VIT_11s0065g00360 (Biotin carboxylase) in Vitis vinifera

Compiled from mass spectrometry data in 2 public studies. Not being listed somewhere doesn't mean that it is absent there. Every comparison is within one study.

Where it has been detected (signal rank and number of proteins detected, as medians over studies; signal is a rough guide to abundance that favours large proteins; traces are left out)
leaf; #310 of 2900 (1 study)
leaf (Vitis vinifera with Grapevine red blotch virus); #320 of 3000 (1 study)
berry mesocarp; #260 of 1400 (1 study)
young leaf (Vitis vinifera with Grapevine red blotch virus); #380 of 2400 (1 study)
young leaf; #380 of 2400 (1 study)
leaf petiole (Vitis vinifera with Grapevine red blotch virus); #1100 of 4000 (1 study)
leaf petiole; #1400 of 3900 (1 study)

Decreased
veraison vs pre-veraison [berry mesocarp of Niagara Rosada grapevine]: 5.7x (n=3)
post-veraison vs pre-veraison [berry mesocarp of Niagara Rosada grapevine]: 10x (n=3)
post-veraison vs veraison [berry mesocarp of Niagara Rosada grapevine]: 1.7x (n=3)